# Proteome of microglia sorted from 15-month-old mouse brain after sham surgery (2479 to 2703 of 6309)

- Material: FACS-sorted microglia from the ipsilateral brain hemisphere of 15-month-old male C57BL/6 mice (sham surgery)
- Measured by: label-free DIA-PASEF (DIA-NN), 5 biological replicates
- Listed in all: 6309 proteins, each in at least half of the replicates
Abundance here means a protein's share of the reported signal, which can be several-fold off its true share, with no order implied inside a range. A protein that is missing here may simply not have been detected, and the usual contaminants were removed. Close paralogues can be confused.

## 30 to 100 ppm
A430005L14Rik (RIKEN cDNA A430005L14 gene) [E9PUH0]; Aaas (Aladin) [P58742]; Abr (Active breakpoint cluster region-related protein) [Q5SSL4]; Adsl (Adenylosuccinate lyase) [P54822]; Agk (Acylglycerol kinase, mitochondrial) [Q9ESW4]; Aldh1l1 (Cytosolic 10-formyltetrahydrofolate dehydrogenase) [Q8R0Y6]; Ap3s1 (AP-3 complex subunit sigma-1) [Q9DCR2]; Apeh (Acylamino-acid-releasing enzyme) [Q8R146]; Apool (MICOS complex subunit Mic27) [Q78IK4]; Arhgap30 (Rho GTPase-activating protein 30) [Q640N3]; Arhgef2 (Rho guanine nucleotide exchange factor 2) [Q60875]; Arhgef6 (Rho guanine nucleotide exchange factor 6) [Q8K4I3]; Arsg (Arylsulfatase G) [Q3TYD4]; Atp6ap1 (V-type proton ATPase subunit S1) [Q9R1Q9].
Atrx (Transcriptional regulator ATRX) [Q61687]; Bag5 (BAG family molecular chaperone regulator 5) [Q8CI32]; Bckdk (Branched-chain alpha-ketoacid dehydrogenase kinase) [O55028]; Bicra (BRD4-interacting chromatin-remodeling complex-associated protein) [F8VPZ9]; Bnip1 (Vesicle transport protein SEC20) [Q6QD59]; Bod1l (Biorientation of chromosomes in cell division protein 1-like 1) [E9Q6J5]; Borcs7 (BLOC-1-related complex subunit 7) [Q9CRC6]; Bpnt2 (Golgi-resident adenosine 3',5'-bisphosphate 3'-phosphatase) [Q80V26]; Brd8 (Bromodomain-containing protein 8) [Q8R3B7]; Bsg (Basigin) [P18572]; Cab39 (Calcium-binding protein 39) [Q06138]; Cant1 (Soluble calcium-activated nucleotidase 1) [Q8VCF1]; Cars1 (Cysteine--tRNA ligase, cytoplasmic) [Q9ER72]; Cast (Calpastatin) [P51125].
Cavin1 (Caveolae-associated protein 1) [O54724]; Ccdc134 (Coiled-coil domain-containing protein 134) [Q8C7V8]; Ccdc43 (Coiled-coil domain-containing protein 43) [Q9CR29]; Chmp2b (Charged multivesicular body protein 2b) [Q8BJF9]; Cic (Protein capicua homolog) [Q924A2]; Clcc1 (Chloride channel CLIC-like protein 1) [Q99LI2]; Clptm1 (Putative lipid scramblase CLPTM1) [Q8VBZ3]; Cnot3 (CCR4-NOT transcription complex subunit 3) [Q8K0V4]; Cnpy4 (Protein canopy homolog 4) [Q8BQ47]; Comtd1 (Catechol O-methyltransferase domain-containing protein 1) [Q8BIG7]; Copz1 (Coatomer subunit zeta-1) [P61924]; Cpox (Oxygen-dependent coproporphyrinogen-III oxidase, mitochondrial) [P36552]; Cpt2 (Carnitine O-palmitoyltransferase 2, mitochondrial) [P52825]; Crip1 (Cysteine-rich protein 1) [P63254].
Cryab (Alpha-crystallin B chain) [P23927]; Csnk2a2 (Casein kinase II subunit alpha') [O54833]; Csrp1 (Cysteine and glycine-rich protein 1) [P97315]; Cstf2t (Cleavage stimulation factor subunit 2 tau variant) [Q8C7E9]; Ctbs (Di-N-acetylchitobiase) [Q8R242]; Cul5 (Cullin-5) [Q9D5V5]; Cyb5r1 (NADH-cytochrome b5 reductase 1) [Q9DB73]; Cyp4v2 (Cytochrome P450 4V2) [Q9DBW0]; Dffa (DNA fragmentation factor subunit alpha) [O54786]; Dhrs4 (Dehydrogenase/reductase SDR family member 4) [Q99LB2]; Dhrs7b (Dehydrogenase/reductase SDR family member 7B) [Q99J47]; Dnajb12 (DnaJ homolog subfamily B member 12) [Q9QYI4]; Dok3 (Docking protein 3) [Q9QZK7]; Dpy19l1 (Protein C-mannosyl-transferase DPY19L1) [A6X919].
Edc4 (Enhancer of mRNA-decapping protein 4) [Q3UJB9]; Edil3 (EGF-like repeat and discoidin I-like domain-containing protein 3) [O35474]; Eed (Polycomb protein EED) [Q921E6]; Eeig2 (EEIG family member 2) [Q8BQS4]; Eif4g2 (Eukaryotic translation initiation factor 4 gamma 2) [Q62448]; Elf1 (ETS-related transcription factor Elf-1) [Q60775]; Elmo2 (Engulfment and cell motility protein 2) [Q8BHL5]; Eloa (Elongin-A) [Q8CB77]; Emc10 (ER membrane protein complex subunit 10) [Q3TAS6]; Emc4 (ER membrane protein complex subunit 4) [Q9CZX9]; Enpp4 (Bis(5'-adenosyl)-triphosphatase enpp4) [Q8BTJ4]; Erf (ETS domain-containing transcription factor ERF) [P70459]; Ermp1 (Endoplasmic reticulum metallopeptidase 1) [Q3UVK0]; Exoc1 (Exocyst complex component 1) [Q8R3S6].
Exosc10 (Exosome complex component 10) [P56960]; Ezr (Ezrin) [P26040]; Fahd2a (Oxaloacetate tautomerase Fahd2a, mitochondrial) [Q3TC72]; Fam91a1 (Protein FAM91A1) [Q3UVG3]; Fcgrt (IgG receptor FcRn large subunit p51) [Q61559]; Gal3st4 (Galactose-3-O-sulfotransferase 4) [E9Q7N6]; Gatad2a (Transcriptional repressor p66 alpha) [Q8CHY6]; Gbe1 (1,4-alpha-glucan-branching enzyme) [Q9D6Y9]; Gbp2 (Guanylate-binding protein 2) [Q9Z0E6]; Gcn1 (Stalled ribosome sensor GCN1) [E9PVA8]; Gm56451 (Predicted gene, 56451) [A0A338P6I9]; Gmip (GEM-interacting protein) [Q6PGG2]; Golga4 (Golgin subfamily A member 4) [Q91VW5]; Gosr1 (Golgi SNAP receptor complex member 1) [O88630].
Gpr107 (Protein GPR107) [Q8BUV8]; Grap (GRB2-related adapter protein) [Q9CX99]; Grpel1 (GrpE protein homolog 1, mitochondrial) [Q99LP6]; Gtf2a2 (Transcription initiation factor IIA subunit 2) [Q80ZM7]; Hgs (Hepatocyte growth factor-regulated tyrosine kinase substrate) [Q99LI8]; Hmox1 (Heme oxygenase 1) [P14901]; Hook3 (Protein Hook homolog 3) [Q8BUK6]; Hpf1 (Histone PARylation factor 1) [Q8CFE2]; Hspa1a (Heat shock 70 kDa protein 1A) [Q61696]; Ifngr1 (Interferon gamma receptor 1) [P15261]; Igtp (Immunity-related GTPase family M protein 3) [Q9DCE9]; Ints12 (Integrator complex subunit 12) [Q9D168]; Irf2bp1 (Interferon regulatory factor 2-binding protein 1) [Q8R3Y8]; Isg15 (Ubiquitin-like protein ISG15) [Q64339].
Kpna1 (Importin subunit alpha-5) [Q60960]; Ktn1 (Kinectin) [Q61595]; Lancl1 (Glutathione S-transferase LANCL1) [O89112]; Lars1 (Leucine--tRNA ligase, cytoplasmic) [Q8BMJ2]; Ldah (Lipid droplet-associated hydrolase) [Q8BVA5]; Lrch4 (Leucine-rich repeat and calponin homology domain-containing protein 4) [Q921G6]; Lrp1b (Low-density lipoprotein receptor-related protein 1B) [Q9JI18]; Lrrc47 (Leucine-rich repeat-containing protein 47) [Q505F5]; Lrrc57 (Leucine-rich repeat-containing protein 57) [Q9D1G5]; Lrrfip2 (Leucine-rich repeat flightless-interacting protein 2) [Q91WK0]; Lsm14a (Protein LSM14 homolog A) [Q8K2F8]; Mad2l1 (Mitotic spindle assembly checkpoint protein MAD2A) [Q9Z1B5]; Marcksl1 (MARCKS-related protein) [P28667]; Mboat7 (Membrane-bound acylglycerophosphatidylinositol O-acyltransferase MBOAT7) [Q8CHK3].
Mccc1 (Methylcrotonoyl-CoA carboxylase subunit alpha, mitochondrial) [Q99MR8]; Memo1 (Protein MEMO1) [Q91VH6]; Mfsd1 (Lysosomal dipeptide transporter MFSD1) [Q9DC37]; Mia3 (Transport and Golgi organization protein 1 homolog) [Q8BI84]; Mier1 (Mesoderm induction early response protein 1) [Q5UAK0]; Mindy2 (Ubiquitin carboxyl-terminal hydrolase MINDY-2) [Q6PDI6]; Mix23 (Protein MIX23) [Q8R3Q6]; Mmab (Corrinoid adenosyltransferase MMAB) [Q9D273]; Mpc1 (Mitochondrial pyruvate carrier 1) [P63030]; Mrps28 (Small ribosomal subunit protein bS1m) [Q9CY16]; Mtrfr (Mitochondrial translation release factor in rescue) [Q80VP5]; Mvb12a (Multivesicular body subunit 12A) [Q78HU3]; Mylk (Myosin light chain kinase, smooth muscle) [Q6PDN3]; Nacc1 (Nucleus accumbens-associated protein 1) [Q7TSZ8].
Naglu (Alpha-N-acetylglucosaminidase) [O88325]; Ncam1 (Neural cell adhesion molecule 1) [P13595]; Nceh1 (Neutral cholesterol ester hydrolase 1) [Q8BLF1]; Nek9 (Serine/threonine-protein kinase Nek9) [Q8K1R7]; Nufip2 (FMR1-interacting protein NUFIP2) [Q5F2E7]; Ogt (UDP-N-acetylglucosamine--peptide N-acetylglucosaminyltransferase 110 kDa subunit) [Q8CGY8]; Otulinl (Inactive ubiquitin thioesterase OTULINL) [Q3TVP5]; P33monox (Putative monooxygenase p33MONOX) [Q9DBN4]; Pak1 (Serine/threonine-protein kinase PAK 1) [O88643]; Parp3 (Protein mono-ADP-ribosyltransferase PARP3) [Q3ULW8]; Pbrm1 (Protein polybromo-1) [Q8BSQ9]; Pcyox1l (Prenylcysteine oxidase 1-like) [Q8C7K6]; Pdxdc1 (Pyridoxal-dependent decarboxylase domain-containing protein 1) [Q99K01]; Pggt1b (Geranylgeranyl transferase type-1 subunit beta) [Q8BUY9].
Pgm3 (Phosphoacetylglucosamine mutase) [Q9CYR6]; Pin4 (Peptidyl-prolyl cis-trans isomerase NIMA-interacting 4) [Q9CWW6]; Pithd1 (PITH domain-containing protein 1) [Q8BWR2]; Pitpnc1 (Cytoplasmic phosphatidylinositol transfer protein 1) [Q8K4R4]; Plec (Plectin) [Q9QXS1]; Plekhf1 (Pleckstrin homology domain-containing family F member 1) [Q3TB82]; Plrg1 (Pleiotropic regulator 1) [Q922V4]; Pls3 (Plastin-3) [Q99K51]; Plxnb1 (Plexin-B1) [Q8CJH3]; Polr1c (DNA-directed RNA polymerases I and III subunit RPAC1) [P52432]; Polr1d (DNA-directed RNA polymerases I and III subunit RPAC2) [P97304]; Ppil4 (Peptidyl-prolyl cis-trans isomerase-like 4) [Q9CXG3]; Ppm1a (Protein phosphatase 1A) [P49443]; Ppm1b (Protein phosphatase 1B) [P36993].
Ppp4r3a (Serine/threonine-protein phosphatase 4 regulatory subunit 3A) [Q6P2K6]; Ppp6r3 (Serine/threonine-protein phosphatase 6 regulatory subunit 3) [Q922D4]; Prcp (Lysosomal Pro-X carboxypeptidase) [Q7TMR0]; Prkaa1 (5'-AMP-activated protein kinase catalytic subunit alpha-1) [Q5EG47]; Prxl2b (Prostamide/prostaglandin F synthase) [Q9DB60]; Pygm (Glycogen phosphorylase, muscle form) [Q9WUB3]; Qrich1 (Transcriptional regulator QRICH1) [Q3UA37]; Rab11fip5 (Rab11 family-interacting protein 5) [Q8R361]; Rad50 (DNA repair protein RAD50) [P70388]; Rheb (GTP-binding protein Rheb) [Q921J2]; Rnf40 (E3 ubiquitin-protein ligase BRE1B) [Q3U319]; Rpl10 (Large ribosomal subunit protein uL16) [Q6ZWV3]; Rpl32 (Large ribosomal subunit protein eL32) [P62911]; Rps6ka4 (Ribosomal protein S6 kinase alpha-4) [Q9Z2B9].
Rptor (Regulatory-associated protein of mTOR) [Q8K4Q0]; Rsrc1 (Serine/Arginine-related protein 53) [Q9DBU6]; Rsrc2 (Arginine/serine-rich coiled-coil protein 2) [A2RTL5]; RtcA (RNA 3'-terminal phosphate cyclase) [Q9D7H3]; Rtf1 (RNA polymerase-associated protein RTF1 homolog) [A2AQ19]; S100a6 (Protein S100-A6) [P14069]; S100b (Protein S100-B) [P50114]; Scamp1 (Secretory carrier-associated membrane protein 1) [Q8K021]; Sh3bgrl (Adapter Sh3bgrl) [Q9JJU8]; Slc12a2 (Solute carrier family 12 member 2) [P55012]; Slirp (SRA stem-loop-interacting RNA-binding protein, mitochondrial) [Q9D8T7]; Snn (Stannin) [P61807]; Sorbs1 (Sorbin and SH3 domain-containing protein 1) [Q62417]; Spag9 (C-Jun-amino-terminal kinase-interacting protein 4) [Q58A65].
Spcs1 (Signal peptidase complex subunit 1) [Q9D958]; Stam (Signal transducing adapter molecule 1) [P70297]; Stim1 (Stromal interaction molecule 1) [P70302]; Strn4 (Striatin-4) [P58404]; Sts (Steryl-sulfatase) [P50427]; Stt3b (Dolichyl-diphosphooligosaccharide--protein glycosyltransferase subunit STT3B) [Q3TDQ1]; Svip (Small VCP/p97-interacting protein) [Q3UZP4]; Sympk (Symplekin) [Q80X82]; Synj1 (Synaptojanin-1) [Q8CHC4]; Tagln (Transgelin) [P37804]; Tbc1d13 (TBC1 domain family member 13) [Q8R3D1]; Tbc1d15 (TBC1 domain family member 15) [Q9CXF4]; Tfdp1 (Transcription factor Dp-1) [Q08639]; Tgfbr1 (TGF-beta receptor type-1) [Q64729].
Thoc5 (THO complex subunit 5 homolog) [Q8BKT7]; Thumpd3 (tRNA (guanine(6)-N(2))-methyltransferase THUMP3) [P97770]; Tmem30a (Cell cycle control protein 50A) [Q8VEK0]; Toe1 (Target of EGR1 protein 1) [Q9D2E2]; Tomm5 (Mitochondrial import receptor subunit TOM5 homolog) [B1AXP6]; Top2b (DNA topoisomerase 2-beta) [Q64511]; Tpp2 (Tripeptidyl-peptidase 2) [Q64514]; Trappc12 (Trafficking protein particle complex subunit 12) [Q8K2L8]; Trim2 (Tripartite motif-containing protein 2) [Q9ESN6]; Trip11 (Thyroid hormone receptor interactor 11) [E9Q512]; Trrap (Transformation/transcription domain-associated protein) [Q80YV3]; Uba6 (Ubiquitin-like modifier-activating enzyme 6) [Q8C7R4]; Ubac2 (Ubiquitin-associated domain-containing protein 2) [Q8R1K1]; Ube2g2 (Ubiquitin-conjugating enzyme E2 G2) [P60605].
Ubl3 (Ubiquitin-like protein 3) [Q9Z2M6]; Umps (Uridine 5'-monophosphate synthase) [P13439]; Uqcrh (Cytochrome b-c1 complex subunit 6, mitochondrial) [P99028]; Usp8 (Ubiquitin carboxyl-terminal hydrolase 8) [Q80U87]; Vac14 (Protein VAC14 homolog) [Q80WQ2]; Vps26b (Vacuolar protein sorting-associated protein 26B) [Q8C0E2]; Vps36 (Vacuolar protein-sorting-associated protein 36) [Q91XD6]; Vps37b (Vacuolar protein sorting-associated protein 37B) [Q8R0J7]; Wapl (Wings apart-like protein homolog) [Q65Z40]; Washc5 (WASH complex subunit 5) [Q8C2E7]; Wdr82 (WD repeat-containing protein 82) [Q8BFQ4]; Xpnpep3 (Xaa-Pro aminopeptidase 3) [B7ZMP1]; Zc3h11a (Zinc finger CCCH domain-containing protein 11A) [Q6NZF1]; Zfhx3 (Zinc finger homeobox protein 3) [Q61329].
Zfp384 (Zinc finger protein 384) [D3YX49].